== FAM20B, glycosaminoglycan xylosylkinase (Fam20b), Rattus norvegicus ==

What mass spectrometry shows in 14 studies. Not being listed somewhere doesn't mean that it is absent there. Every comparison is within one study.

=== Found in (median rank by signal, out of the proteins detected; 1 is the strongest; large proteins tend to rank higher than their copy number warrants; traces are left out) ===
RCS cells — no. 860 of 3400 (1 study)
glomerulus — no. 1900 of 6200 (1 study)
neurointermediate lobe of pituitary — no. 2300 of 7400 (2 studies, 2100 to 2400)
submandibular gland — no. 1900 of 4700 (1 study)
R28 cells — no. 1800 of 4200 (1 study)
bone marrow mesenchymal stromal cells — no. 2400 of 7300 (1 study)
kidney tubules — no. 2500 of 5900 (1 study)
spinal cord — no. 2800 of 7100 (1 study)
NR8383 cells — no. 3200 of 6000 (1 study)
cardiomyocytes — no. 3200 of 5500 (1 study)
INS-1E cells — no. 4700 of 10000 (1 study)
heart — no. 4200 of 6500 (2 studies, 4000 to 4300)

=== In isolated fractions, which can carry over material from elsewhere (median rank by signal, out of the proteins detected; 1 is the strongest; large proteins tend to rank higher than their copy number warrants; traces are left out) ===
L6 myoblasts, membranes — no. 1300 of 6200 (1 study)

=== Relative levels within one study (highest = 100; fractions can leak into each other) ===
fractions of INS-1E cells: membranes 100, nucleus 84, whole 44

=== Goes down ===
3 days of differentiation vs undifferentiated myoblasts [membrane-enriched fraction of rat L6 myoblast cell line differentiated into myotubes]: 1.8x (n=3)
7-day myotubes vs undifferentiated myoblasts [membrane-enriched fraction of rat L6 myoblast cell line differentiated into myotubes]: 2.4x (n=3)

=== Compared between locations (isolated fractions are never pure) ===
membrane fraction vs total lysate [Rattus norvegicus INS-1E cells]: 1.8x higher (n=3)
nucleus vs total lysate [Rattus norvegicus INS-1E cells]: 1.8x higher (n=3)